## Serum proteome of normoglycemic human kidney transplant recipients one year after transplantation

Serum was collected from adult kidney transplant recipients who had normal blood glucose one year after transplantation. All recipients received tacrolimus and corticosteroids, both of which can raise blood glucose. The serum was processed with a bead-based enrichment kit that favours less abundant proteins, which compresses the very wide concentration range of blood proteins, and was then analysed by label-free data-independent mass spectrometry.

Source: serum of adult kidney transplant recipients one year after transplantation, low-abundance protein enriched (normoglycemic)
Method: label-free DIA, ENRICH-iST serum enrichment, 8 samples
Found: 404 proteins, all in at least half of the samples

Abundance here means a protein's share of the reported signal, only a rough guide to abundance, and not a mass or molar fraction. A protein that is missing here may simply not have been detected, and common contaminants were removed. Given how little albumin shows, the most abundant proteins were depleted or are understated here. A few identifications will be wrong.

P0DOX5, Immunoglobulin gamma-1 heavy chain	140000 ppm
APOA1	110000 ppm
APOA4	85000 ppm
APOH	48000 ppm
KNG1	47000 ppm
PLG	44000 ppm
HRG	31000 ppm
CFB	31000 ppm
GSN	31000 ppm
APOE	29000 ppm
APOC3	28000 ppm
ALB	28000 ppm
CLU	24000 ppm
IGKV3-11	23000 ppm
SERPINF1	22000 ppm
C9	19000 ppm
HPX	13000 ppm
TF	13000 ppm
APOC1	12000 ppm
C3	12000 ppm
APCS	10000 ppm
SERPIND1	9800 ppm
CLEC3B	9600 ppm
IGHG2	9200 ppm
VTN	8400 ppm
P0DOX8, Immunoglobulin lambda-1 light chain	7600 ppm
P0DOX7, Immunoglobulin kappa light chain	7200 ppm
APOB	6700 ppm
PPBP	6100 ppm
CP	5700 ppm
ITIH4	5200 ppm
SELENOP	4900 ppm
IGHV3-7	4800 ppm
KLKB1	4500 ppm
APOC2	4500 ppm
IGKV3-20	4200 ppm
C7	4000 ppm
TTR	3900 ppm
IGKC	3900 ppm
F2	3600 ppm
CFHR1	3400 ppm
AHSG	3200 ppm
P0DOX2, Immunoglobulin alpha-2 heavy chain	2900 ppm
SERPINA4	2900 ppm
C4A	2600 ppm
IGFALS	2500 ppm
SERPINA1	2500 ppm
SAA4	2300 ppm
IGHG3	2200 ppm
LYZ	2100 ppm
LBP	2100 ppm
F5	1900 ppm
CPB2	1900 ppm
HP	1800 ppm
C6	1800 ppm
CFI	1700 ppm
C8A	1700 ppm
FGA	1600 ppm
SERPINF2	1500 ppm
IGHA1	1500 ppm
ITIH1	1500 ppm
HGFAC	1500 ppm
C2	1500 ppm
IGFBP3	1400 ppm
SERPING1	1300 ppm
SERPINA5	1300 ppm
IGKV2-30	1300 ppm
IGFBP6	1200 ppm
SERPINC1	1200 ppm
ENSEMBL:ENSBTAP00000032840, taurus) similar to apolipoprotein B, partial	1100 ppm
FN1	1100 ppm
APOD	1100 ppm
C8B	1000 ppm
F12	990 ppm
ITIH2	990 ppm
APOC4	970 ppm
ECM1	920 ppm
HABP2	920 ppm
F11	880 ppm
CFH	860 ppm
C1S	850 ppm
APOA2	800 ppm
PON1	710 ppm
CFD	650 ppm
APOM	640 ppm
THBS1	630 ppm
QSOX1	610 ppm
SERPINA3	600 ppm
PRG4	590 ppm
F13B	580 ppm
COMP	570 ppm
FBLN1	550 ppm
IGHV3-49	540 ppm
C5	480 ppm
IGLV1-47	460 ppm
AMBP	460 ppm
IGHG4	440 ppm
PF4	410 ppm
CFHR2	390 ppm
P0DOX3, Immunoglobulin delta heavy chain	380 ppm
LTF	330 ppm
C4B	300 ppm
SERPINA10	290 ppm
TGFBI	260 ppm
COL18A1	260 ppm
ACTB/ACTG1	260 ppm
A1BG	260 ppm
APOL1	260 ppm
IGLV3-10	260 ppm
CST3	250 ppm
IGHM	240 ppm
SHBG	240 ppm
RBP4	230 ppm
COL6A3	230 ppm
FGB	220 ppm
SPP2	220 ppm
MBL2	210 ppm
SAA1	210 ppm
GNPTG	210 ppm
IGLV8-61	210 ppm
CAMP	210 ppm
F10	170 ppm
IGKV2D-24/IGKV2-24	170 ppm
PGLYRP2	170 ppm
LUM	170 ppm
PROC	160 ppm
AGT	160 ppm
GC	160 ppm
C4BPA	160 ppm
ORM1	150 ppm
OAF	140 ppm
IGHV3-15	140 ppm
HBB	130 ppm
MAN1A1	130 ppm
SERPINA11	130 ppm
CFHR3	120 ppm
IGKV4-1	120 ppm
C8G	120 ppm
JCHAIN	110 ppm
HPSE	110 ppm
CRTAC1	100 ppm
IGHV1-69	94 ppm
PCOLCE	93 ppm
FETUB	91 ppm
MST1	90 ppm
CPN1	89 ppm
AFM	88 ppm
IGLC7	83 ppm
SERPINE1	82 ppm
C4BPB	82 ppm
IGLV3-25	82 ppm
IGHV3-23	81 ppm
CDH1	80 ppm
A2M	80 ppm
F7	80 ppm
LRG1	78 ppm
LPA	76 ppm
IGHV3-11	76 ppm
LCP1	73 ppm
PRDX2	72 ppm
PROS1	70 ppm
ITIH3	68 ppm
CPN2	66 ppm
IGLV3-19	63 ppm
MMP2	61 ppm
MASP2	61 ppm
ANGPTL3	60 ppm
S100A9	58 ppm
TIMP2	57 ppm
NRP1	55 ppm
VWF	54 ppm
FGG	53 ppm
COLEC10	53 ppm
PAPLN	52 ppm
IGHV3-72	52 ppm
MMRN1	52 ppm
MSN	51 ppm
KRTDAP	51 ppm
HBA1	50 ppm
ADAMDEC1	49 ppm
IGHV1-2	48 ppm
IGF2	48 ppm
F13A1	47 ppm
COL6A1	47 ppm
C1QA	46 ppm
IGHV1-3	45 ppm
C1R	45 ppm
GPX3	44 ppm
IGLV3-9	44 ppm
MINPP1	43 ppm
APOA5	42 ppm
CCL5	41 ppm
IGHV5-10-1	41 ppm
CD14	41 ppm
TNC	40 ppm
PON3	39 ppm
LTBP1	39 ppm
GP5	38 ppm
S100A4	38 ppm
F9	37 ppm
IGHV6-1	37 ppm
C1QB	36 ppm
MGAT1	36 ppm
ANG	33 ppm
HSPG2	32 ppm
SAA2	30 ppm, found in 6 of 8
CTSS	30 ppm
HPR	30 ppm
NUCB1	29 ppm
PLTP	29 ppm
FCN2	29 ppm
TNXB	29 ppm
HSP90B1	28 ppm
LGALS3BP	28 ppm
HSPA5	27 ppm
APMAP	26 ppm
AZGP1	26 ppm
VCL	25 ppm
RAN	25 ppm
S100A8	25 ppm
PRDX1	25 ppm
DMKN	24 ppm
S100P	24 ppm
PRAP1	24 ppm
CFHR5	23 ppm
CA2	23 ppm
UPF2	23 ppm
PAM	23 ppm
GLIPR2	23 ppm
SPINK5	23 ppm
SPON1	22 ppm
CD5L	22 ppm
ADAMTSL4	22 ppm
HSPA8	22 ppm
TGOLN2	21 ppm
EFEMP1	21 ppm
BPIFB1	21 ppm
CHGA	21 ppm
APOF	21 ppm
IGFBP2	20 ppm
F8	20 ppm
BASP1	18 ppm
LTBP2	18 ppm
COLEC11	18 ppm
ENPP2	18 ppm
IGLL1	18 ppm, found in 7 of 8
MMP3	17 ppm
IGFBP4	17 ppm
GPLD1	17 ppm
PDIA3	16 ppm
GALNT2	16 ppm
LGALS3	16 ppm
GAPDH	16 ppm
IGHV3-9	15 ppm
B4GALT1	15 ppm
IGLV1-40	15 ppm
CAPNS1	15 ppm
FAM20C	14 ppm
COL1A2	14 ppm, found in 7 of 8
MPO	14 ppm
THBS4	13 ppm
PEBP4	13 ppm
AK1	13 ppm, found in 4 of 8
PPIB	13 ppm
CDH5	12 ppm
ST6GAL1	12 ppm
TGFBR3	12 ppm
SVEP1	12 ppm
PCSK9	12 ppm
PRDX6	11 ppm
EPHA1	11 ppm
FGL1	11 ppm
VASN	11 ppm
ACTA2/ACTG2	11 ppm, found in 6 of 8
RNASE1	11 ppm
MGP	11 ppm
CRP	10 ppm, found in 7 of 8
PCYOX1	10 ppm
SERPINA7	9.6 ppm
PSME1	9.6 ppm
CCN2	9.6 ppm, found in 6 of 8
TXNDC5	9.4 ppm
CXCL12	9.1 ppm
CTRB1/CTRB2	8.9 ppm, found in 7 of 8
MYL1	8.8 ppm
ORM2	8.7 ppm
FCN1	8.6 ppm
COL1A1	8.3 ppm
PLA2G7	8.2 ppm
CTSG	8.2 ppm
B2M	8.1 ppm
ANTXR2	8 ppm
COL14A1	7.8 ppm
GSR	7.6 ppm
FCGR3A	7.6 ppm
HSPA1A/HSPA1B	7.4 ppm
LCN2	7.4 ppm
NID1	7.2 ppm
IGHV1-24	7.2 ppm
TKT	7.2 ppm
TSKU	7.1 ppm, found in 7 of 8
CAPN1	7 ppm
FSTL1	6.9 ppm
GPC1	6.8 ppm
DNAJC3	6.7 ppm
AGRN	6.6 ppm
MEPE	6.5 ppm
MYH7	6.3 ppm, found in 6 of 8
PGK1	6.2 ppm
CLEC11A	6.2 ppm
CETP	6.1 ppm
EMILIN1	6.1 ppm
CORO1A	6.1 ppm
PKM	6 ppm
MMP1	5.9 ppm
ADA2	5.9 ppm
CTHRC1	5.8 ppm
PTPRS	5.7 ppm
CHAD	5.6 ppm
MCAM	5.5 ppm
HTRA1	5.5 ppm
POSTN	5.4 ppm
TCN2	5.3 ppm
CFL1	5.2 ppm
H1-4/H1-3/H1-2	5.1 ppm, found in 7 of 8
AHNAK	4.9 ppm
PTPRF	4.8 ppm
LDHA	4.7 ppm
PDIA6	4.6 ppm
RAP1B	4.6 ppm
DNAJB11	4.5 ppm
CTSH	4.4 ppm
SERPINA6	4.4 ppm, found in 6 of 8
ADH4	4.3 ppm, found in 7 of 8
HLA-H/HLA-A	4.3 ppm
ECM2	4.2 ppm
HBD	4.1 ppm, found in 6 of 8
FLNA	3.9 ppm
HYOU1	3.9 ppm
MMP19	3.8 ppm
CHI3L1	3.8 ppm, found in 6 of 8
OIT3	3.3 ppm
NUCB2	3.2 ppm
ILF3	3.2 ppm, found in 6 of 8
PRELP	3.1 ppm
STC2	3.1 ppm, found in 7 of 8
CKM	3.1 ppm
SERPINE2	3 ppm
VCAM1	2.9 ppm
MARCKS	2.9 ppm
ENO1	2.9 ppm
ABI3BP	2.7 ppm
APP	2.6 ppm, found in 7 of 8
LASP1	2.6 ppm
CAPG	2.5 ppm
LMAN1	2.5 ppm
SLC38A10	2.5 ppm
BCHE	2.4 ppm
TAGLN	2.4 ppm
HMCN2	2.3 ppm, found in 7 of 8
SERPINB1	2.3 ppm
ST3GAL6	2.3 ppm, found in 6 of 8
CTSB	2.2 ppm
ALDOA	2.2 ppm
CST6	1.9 ppm, found in 6 of 8
SNCA	1.9 ppm
ALDOB	1.9 ppm
AGR3	1.9 ppm, found in 5 of 8
TLN1	1.8 ppm
GDI2	1.7 ppm
PDIA4	1.6 ppm, found in 7 of 8
GGH	1.6 ppm, found in 7 of 8
RELN	1.5 ppm, found in 6 of 8
SOD3	1.4 ppm, found in 5 of 8
SLPI	1.4 ppm, found in 7 of 8
CAPZA1	1.2 ppm, found in 5 of 8
COL5A1	1.2 ppm
HSPB1	1.1 ppm, found in 4 of 8
STIP1	1.1 ppm, found in 5 of 8
RAB11A/RAB11B	1 ppm, found in 5 of 8
TXN	1 ppm, found in 7 of 8
FBN1	0.95 ppm
PSMF1	0.93 ppm, found in 5 of 8
BLVRB	0.87 ppm, found in 5 of 8
RAB1C/RAB1B	0.85 ppm, found in 5 of 8
TFRC	0.76 ppm, found in 6 of 8
PPIA	0.74 ppm, found in 6 of 8
WARS1	0.67 ppm
MYL6	0.63 ppm, found in 7 of 8
MYH9	0.58 ppm
MMP9	0.53 ppm
CNDP1	0.42 ppm, found in 5 of 8
ZYX	0.41 ppm, found in 5 of 8
DDI2	0.4 ppm, found in 6 of 8
CNN2	0.32 ppm, found in 4 of 8
WFIKKN2	0.31 ppm, found in 7 of 8
PLIN3	0.18 ppm, found in 6 of 8
FERMT3	0.17 ppm, found in 6 of 8
PDCD6IP	0.16 ppm, found in 4 of 8
TAGLN2	0.13 ppm, found in 5 of 8
WDR1	0.095 ppm, found in 4 of 8
TUBB	0.0049 ppm, found in 7 of 8
HPD	0.001 ppm, found in 4 of 8
TUBA1B/TUBA1A/TUBA1C	0.00074 ppm, found in 4 of 8

Apolipoproteins (A-I, A-IV, E, C-III, C-I) sit near the top alongside IgG1 heavy chain, kininogen, plasminogen and complement factors, a pattern typical of bead-based enrichment, where albumin ranks far lower than in unprocessed serum. Intracellular proteins such as carbonic anhydrase 2 and alpha-enolase appear only at trace levels and probably come from blood cells. Values are each protein's share of the total measured signal, not concentrations.